# CHLRE_17g735350v5 Uncharacterized protein, Chlamydomonas reinhardtii

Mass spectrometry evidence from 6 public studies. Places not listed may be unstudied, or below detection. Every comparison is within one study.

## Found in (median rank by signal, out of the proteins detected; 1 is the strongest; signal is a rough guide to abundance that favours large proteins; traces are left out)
cultured cells — #2400 of 7100 (3 studies, 2300 to 3300)

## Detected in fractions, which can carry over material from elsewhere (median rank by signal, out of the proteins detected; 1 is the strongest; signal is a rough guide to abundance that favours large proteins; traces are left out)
cultured cells, cilia — #63 of 820 (1 study)
cilia — #180 of 1100 (1 study)
cultured cells, extracellular vesicles — #220 of 1400 (1 study)